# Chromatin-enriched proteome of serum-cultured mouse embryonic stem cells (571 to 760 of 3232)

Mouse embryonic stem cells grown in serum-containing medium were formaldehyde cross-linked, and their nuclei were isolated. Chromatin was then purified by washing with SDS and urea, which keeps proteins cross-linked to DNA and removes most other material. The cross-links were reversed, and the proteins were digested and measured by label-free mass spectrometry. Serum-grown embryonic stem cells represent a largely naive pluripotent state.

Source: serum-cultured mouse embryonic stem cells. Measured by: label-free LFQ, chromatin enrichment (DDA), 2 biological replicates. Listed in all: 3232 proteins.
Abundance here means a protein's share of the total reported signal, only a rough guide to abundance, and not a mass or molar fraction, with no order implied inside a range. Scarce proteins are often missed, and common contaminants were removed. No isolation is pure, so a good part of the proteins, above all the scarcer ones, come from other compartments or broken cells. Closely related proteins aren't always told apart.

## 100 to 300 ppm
gene	accession	protein_name	known_location
Abce1	P61222	ATP-binding cassette sub-family E member 1	cytoplasm and mitochondrion
Adh5	P28474	Alcohol dehydrogenase class-3	cytoplasm
Ahdc1	Q6PAL7	Transcription factor Gibbin	nucleus and chromosome
Ahsa1	Q8BK64	Activator of 90 kDa heat shock protein ATPase homolog 1	cytoplasm and cytosol
Ash2l	E9PU93	Set1/Ash2 histone methyltransferase complex subunit ASH2	
Atad2	Q8CDM1	ATPase family AAA domain-containing protein 2	nucleus
Banf1	O54962	Barrier-to-autointegration factor	nucleus and chromosome
Bcas2	Q9D287	Pre-mRNA-splicing factor SPF27	nucleus and nucleolus
Cbx1	P83917	Chromobox protein homolog 1	nucleus
Cdca2	Q14B71	Cell division cycle-associated protein 2	nucleus
Cdca8	Q8BHX3	Borealin	nucleus and nucleolus
Cdk1	P11440	Cyclin-dependent kinase 1	nucleus and cytoplasm
Celf1	P28659	CUGBP Elav-like family member 1	nucleus and cytoplasm
Cenpv	Q9CXS4	Centromere protein V	chromosome and centromere
Champ1	Q8K327	Chromosome alignment-maintaining phosphoprotein 1	nucleus and chromosome
Chd1	P40201	Chromodomain-helicase-DNA-binding protein 1	nucleus and cytoplasm
Chtop	Q9CY57	Chromatin target of PRMT1 protein	nucleus and nucleolus
Ckb	Q04447	Creatine kinase B-type	cytoplasm and cytosol
Cpsf7	Q8BTV2	Cleavage and polyadenylation specificity factor subunit 7	nucleus and cytoplasm
Crebbp	P45481	Histone lysine acetyltransferase CREBBP	cytoplasm and nucleus
Csnk2a1	Q60737	Casein kinase II subunit alpha	nucleus
Cstf1	Q99LC2	Cleavage stimulation factor subunit 1	nucleus
Cstf2t	Q8C7E9	Cleavage stimulation factor subunit 2 tau variant	nucleus
Ctnna1	P26231	Catenin alpha-1	cytoplasm and cytoskeleton
Cwc15	Q9JHS9	Spliceosome-associated protein CWC15 homolog	nucleus
Cwc22	Q8C5N3	Pre-mRNA-splicing factor CWC22 homolog	nucleus
Cwf19l2	Q8BG79	CWF19-like protein 2	
Ddx50	Q99MJ9	ATP-dependent RNA helicase DDX50	nucleus and nucleolus
Ddx52	Q8K301	Probable ATP-dependent RNA helicase DDX52	nucleus and nucleolus
Dimt1	Q9D0D4	Dimethyladenosine transferase	nucleus and nucleoplasm
Dnaja1	P63037	DnaJ homolog subfamily A member 1	membrane and cytoplasm
Dnajc9	Q91WN1	DnaJ homolog subfamily C member 9	nucleus and cytoplasm
Dnmt3a	O88508	DNA (cytosine-5)-methyltransferase 3A	nucleus and chromosome
Dstn	Q9R0P5	Destrin	
E9PZ33	E9PZ33		
Edc4	Q3UJB9	Enhancer of mRNA-decapping protein 4	cytoplasm and p-body
Ehmt1	Q5DW34	Histone-lysine N-methyltransferase EHMT1	nucleus and chromosome
Eif2s1	Q6ZWX6	Eukaryotic translation initiation factor 2 subunit 1	cytoplasm and stress granule
Eif4h	Q9WUK2	Eukaryotic translation initiation factor 4H	cytoplasm and perinuclear region
Ep400	Q8CHI8	E1A-binding protein p400	nucleus
Fam169a	Q5XG69	Soluble lamin-associated protein of 75 kDa	nucleus
Fam50a	Q9WV03	Protein FAM50A	nucleus
Fdps	Q920E5	Farnesyl pyrophosphate synthase	cytoplasm
Fip1l1	Q9D824	Pre-mRNA 3'-end-processing factor FIP1	nucleus
Gart	Q64737	Trifunctional purine biosynthetic protein adenosine-3	
Glrx3	Q9CQM9	Glutaredoxin-3	cytoplasm and cytosol
Gnl3l	Q6PGG6	Guanine nucleotide-binding protein-like 3-like protein	nucleus and nucleolus
Gtf2b	P62915	Transcription initiation factor IIB	nucleus and chromosome
Gtf2e2	Q9D902	General transcription factor IIE subunit 2	nucleus
Gtf2f2	Q8R0A0	General transcription factor IIF subunit 2	nucleus
Gtf3c1	Q8K284	General transcription factor 3C polypeptide 1	nucleus
Hdac2	P70288	Histone deacetylase 2	nucleus and cytoplasm
Heatr3	Q8BQM4	HEAT repeat-containing protein 3	
Hirip3	Q8BLH7	HIRA-interacting protein 3	nucleus
Hk2	O08528	Hexokinase-2	mitochondrion and cytoplasm
Hnrnph2	P70333	Heterogeneous nuclear ribonucleoprotein H2	nucleus and nucleoplasm
Huwe1	Q7TMY8	E3 ubiquitin-protein ligase HUWE1	cytoplasm and nucleus
Igf2bp1	O88477	Insulin-like growth factor 2 mRNA-binding protein 1	nucleus and cytoplasm
Ints1	Q6P4S8	Integrator complex subunit 1	nucleus
Ints3	Q7TPD0	Integrator complex subunit 3	nucleus and cytoplasm
Ints4	Q8CIM8	Integrator complex subunit 4	nucleus and cytoplasm
Ipo7	Q9EPL8	Importin-7	cytoplasm and nucleus
Kat6b	Q8BRB7	Histone acetyltransferase KAT6B	nucleus
Kdm3a	Q6PCM1	Lysine-specific demethylase 3A	cytoplasm and nucleus
Kdm3b	Q6ZPY7	Lysine-specific demethylase 3B	nucleus
Khdrbs1	Q60749	KH domain-containing, RNA-binding, signal transduction-associated protein 1	nucleus and cytoplasm
Kif23	E9Q5G3	Kinesin-like protein KIF23	nucleus and cytoplasm
Kif2c	Q922S8	Kinesin-like protein KIF2C	cytoplasm and cytoskeleton
Knop1	Q9Z2Q2	Lysine-rich nucleolar protein 1	nucleus and nucleolus
Larp7	Q05CL8	La-related protein 7	nucleus and nucleoplasm
Lig3	P97386	DNA ligase 3	nucleus
Lin28a	Q8K3Y3	Protein lin-28 homolog A	cytoplasm and rough endoplasmic reticulum
LRWD1	Q8BUI3	Leucine-rich repeat and WD repeat-containing protein 1	nucleus and chromosome
Macf1	Q9QXZ0	Microtubule-actin cross-linking factor 1, isoforms 1/2/3/4	cytoplasm and cytoskeleton
Magoh/Magohb	P61327	Protein mago nashi homolog	nucleus and cytoplasm
Mbd3	Q9Z2D8	Methyl-CpG-binding domain protein 3	nucleus and chromosome
Mcm3ap	Q9WUU9	Germinal-center associated nuclear protein	cytoplasm and nucleus
Mettl16	Q9CQG2	RNA N(6)-adenosine-methyltransferase METTL16	nucleus and cytoplasm
Mocs3	A2BDX3	Adenylyltransferase and sulfurtransferase MOCS3	cytoplasm and cytosol
Morf4l1	P60762	Mortality factor 4-like protein 1	nucleus
Mphosph8	Q3TYA6	M-phase phosphoprotein 8	nucleus and chromosome
Mta1	F8WHY8	Metastasis associated 1	
Mta3	Q924K8	Metastasis-associated protein MTA3	nucleus and cytoplasm
Ncbp3	Q8BZR9	Nuclear cap-binding protein subunit 3	nucleus and cytoplasm
Ncoa5	Q91W39	Nuclear receptor coactivator 5	nucleus
Nedd4	P46935	E3 ubiquitin-protein ligase NEDD4	cytoplasm and nucleus
Nip7	Q9CXK8	60S ribosome subunit biogenesis protein NIP7 homolog	nucleus and nucleolus
Nipbl	Q6KCD5	Nipped-B-like protein	nucleus and chromosome
Nme2	Q01768	Nucleoside diphosphate kinase B	cytoplasm and cell projection
Nom1	Q3UFM5	Nucleolar MIF4G domain-containing protein 1	nucleus and nucleolus
Nop16	Q9CPT5	Nucleolar protein 16	nucleus and nucleolus
Nop53	Q8BK35	Ribosome biogenesis protein NOP53	nucleus and nucleolus
Nop9	Q8BMC4	Nucleolar protein 9	
Nsa2	Q9CR47	Ribosome biogenesis protein NSA2 homolog	nucleus and nucleolus
Nudt21	Q9CQF3	Cleavage and polyadenylation specificity factor subunit 5	nucleus and cytoplasm
Nup62	Q63850	Nuclear pore glycoprotein p62	nucleus and nuclear pore complex
Nup88	Q8CEC0	Nuclear pore complex protein Nup88	nucleus and nuclear pore complex
Pa2g4	P50580	Proliferation-associated protein 2G4	cytoplasm and nucleus
Paf1	Q8K2T8	RNA polymerase II-associated factor 1 homolog	nucleus
Parp2	O88554	Poly [ADP-ribose] polymerase 2	nucleus and chromosome
Pgd	Q9DCD0	6-phosphogluconate dehydrogenase, decarboxylating	cytoplasm
Phip	Q8VDD9	PH-interacting protein	nucleus
Plk1	Q07832	Serine/threonine-protein kinase PLK1	nucleus and chromosome
Pno1	Q9CPS7	RNA-binding protein PNO1	nucleus and nucleolus
Pogz	Q8BZH4	Pogo transposable element with ZNF domain	nucleus and chromosome
Pola1	P33609	DNA polymerase alpha catalytic subunit	nucleus and cytoplasm
Pold1	P52431	DNA polymerase delta catalytic subunit	nucleus
Polr1e	Q8K202	DNA-directed RNA polymerase I subunit RPA49	nucleus and nucleolus
Pom121	Q8K3Z9	Nuclear envelope pore membrane protein POM 121	nucleus and nuclear pore complex
Pop1	Q9D4G5	Processing of precursor 1, ribonuclease P/MRP family, (S. cerevisiae)	
Ppig	A2AR02	Peptidyl-prolyl cis-trans isomerase G	nucleus
Ppil1	Q9D0W5	Peptidyl-prolyl cis-trans isomerase-like 1	nucleus
Ppp4r3a	Q6P2K6	Serine/threonine-protein phosphatase 4 regulatory subunit 3A	cytoplasm and cytoskeleton
Psmd5	Q8BJY1	26S proteasome non-ATPase regulatory subunit 5	
Pwp1	Q99LL5	Periodic tryptophan protein 1 homolog	nucleus and nucleolus
Qki	Q9QYS9	KH domain-containing RNA-binding protein QKI	cytoplasm and nucleus
Rack1	P68040	Small ribosomal subunit protein RACK1	cell membrane and cytoplasm
Rbbp6	P97868	E3 ubiquitin-protein ligase RBBP6	nucleus and nucleolus
Rbm3	O89086	RNA-binding protein 3	nucleus and cytoplasm
Rbpms	Q9WVB0	RNA-binding protein with multiple splicing	nucleus and cytoplasm
Rcor2	Q8C796	REST corepressor 2	nucleus
Resf1	Q5DTW7	Retroelement silencing factor 1	nucleus
Rexo4	Q6PAQ4	RNA exonuclease 4	nucleus and nucleolus
Rfc2	Q9WUK4	Replication factor C subunit 2	nucleus
Rfc5	Q9D0F6	Replication factor C subunit 5	nucleus
Rnf40	Q3U319	E3 ubiquitin-protein ligase BRE1B	nucleus
Rnh1	Q91VI7	Ribonuclease inhibitor	cytoplasm and nucleus
Rpl10a	P53026	Large ribosomal subunit protein uL1	cytoplasm
Rpl13	P47963	Large ribosomal subunit protein eL13	cytoplasm
Rpl15	Q9CZM2	Large ribosomal subunit protein eL15	cytoplasm
Rpl17	Q9CPR4	Large ribosomal subunit protein uL22	cytoplasm
Rpl23	P62830	Large ribosomal subunit protein uL14	cytoplasm
Rpl23a	P62751	Large ribosomal subunit protein uL23	cytoplasm and nucleus
Rpl7l1	Q9D8M4	Large ribosomal subunit protein uL30-like 1	
Rprd2	Q6NXI6	Regulation of nuclear pre-mRNA domain-containing protein 2	
Rps13	P62301	Small ribosomal subunit protein uS15	cytoplasm and nucleus
Rps14	P62264	Small ribosomal subunit protein uS11	cytoplasm and nucleus
Rps4x	P62702	Small ribosomal subunit protein eS4	cytoplasm and nucleus
Rps8	P62242	Small ribosomal subunit protein eS8	cytoplasm and membrane
Rps9	Q6ZWN5	Small ribosomal subunit protein uS4	cytoplasm and nucleus
Rrp7a	Q9D1C9	Ribosomal RNA-processing protein 7 homolog A	nucleus and nucleolus
Rtf1	A2AQ19	RNA polymerase-associated protein RTF1 homolog	nucleus and nucleoplasm
Sall1	Q9ER74	Sal-like protein 1	nucleus
Sbno1	Q689Z5	Protein strawberry notch homolog 1	nucleus
Sdad1	Q80UZ2	Protein SDA1 homolog	nucleus and nucleolus
Sgo1	Q9CXH7	Shugoshin 1	nucleus and chromosome
Smarce1	O54941	SWI/SNF-related matrix-associated actin-dependent regulator of chromatin subfamily E member 1	nucleus
Smc5	Q8CG46	Structural maintenance of chromosomes protein 5	nucleus and chromosome
Smndc1	Q8BGT7	Survival of motor neuron-related-splicing factor 30	nucleus and cajal body
Smpd4	Q6ZPR5	Sphingomyelin phosphodiesterase 4	endoplasmic reticulum and Golgi
Snrpb/Snrpn	P27048	Small nuclear ribonucleoprotein-associated protein B	cytoplasm and cytosol
Snrpd1	P62315	Small nuclear ribonucleoprotein Sm D1	cytoplasm and cytosol
Snrpd3	P62320	Small nuclear ribonucleoprotein Sm D3	cytoplasm and cytosol
Sox2	P48432	Transcription factor SOX-2	nucleus and cytoplasm
Spout1	Q3UHX9	28S rRNA (uridine-N(3))-methyltransferase	cytoplasm and cytoskeleton
Sptbn1	Q62261	Spectrin beta chain, non-erythrocytic 1	cytoplasm and cytoskeleton
Srsf9	Q9D0B0	Serine/arginine-rich splicing factor 9	nucleus
Stag1	Q9D3E6	Cohesin subunit SA-1	nucleus and chromosome
Syncrip	Q7TMK9	Heterogeneous nuclear ribonucleoprotein Q	nucleus and nucleoplasm
Tcea3	P23881	Transcription elongation factor A protein 3	nucleus
Tfip11	Q9ERA6	Tuftelin-interacting protein 11	cytoplasm and nucleus
Thoc2	B1AZI6	THO complex subunit 2	nucleus and cytoplasm
Timeless	Q9R1X4	Protein timeless homolog	nucleus and chromosome
Tnpo3	Q6P2B1	Transportin-3	nucleus and cytoplasm
Top2b	Q64511	DNA topoisomerase 2-beta	nucleus and nucleolus
Tp53bp1	P70399	TP53-binding protein 1	nucleus and chromosome
Trim33	Q99PP7	E3 ubiquitin-protein ligase TRIM33	nucleus
Ttn	A2ASS6	Titin	cytoplasm and nucleus
Ubr5	Q80TP3	E3 ubiquitin-protein ligase UBR5	nucleus and cytoplasm
Ubxn1	Q922Y1	UBX domain-containing protein 1	cytoplasm
Usp5	P56399	Ubiquitin carboxyl-terminal hydrolase 5	cytoplasm and stress granule
Utp25	Q8BTT6	U3 small nucleolar RNA-associated protein 25 homolog	nucleus and nucleolus
Utp3	Q9JI13	Something about silencing protein 10	nucleus and nucleolus
Virma	A2AIV2	Protein virilizer homolog	nucleus and nucleoplasm
Vrk1	Q80X41	Serine/threonine-protein kinase VRK1	nucleus and cytoplasm
Wdr18	Q4VBE8	WD repeat-containing protein 18	nucleus and nucleolus
Wdr74	Q8VCG3	WD repeat-containing protein 74	nucleus and nucleolus
Wdr82	Q8BFQ4	WD repeat-containing protein 82	nucleus and chromosome
Wtap	Q9ER69	Pre-mRNA-splicing regulator WTAP	nucleus and nucleoplasm
Xrcc1	Q60596	DNA repair protein XRCC1	nucleus and chromosome
Xrcc6	P23475	X-ray repair cross-complementing protein 6	nucleus and chromosome
Zc3h13	E9Q784	Zinc finger CCCH domain-containing protein 13	nucleus and nucleoplasm
Zc3h4	E9Q8K8	Zinc finger CCCH domain-containing protein 4	
Zc3hc1	Q80YV2	Zinc finger C3HC-type protein 1	nucleus
Zdbf2	Q5SS00	DBF4-type zinc finger-containing protein 2 homolog	
Zfp1005	A2AU83	Zinc finger protein 1005	
Zmym2	Q9CU65	Zinc finger MYM-type protein 2	nucleus
Znf281	Q99LI5	Zinc finger protein 281	nucleus
Znf512	Q69Z99	Zinc finger protein 512	nucleus
Zranb2	Q9R020	Zinc finger Ran-binding domain-containing protein 2	nucleus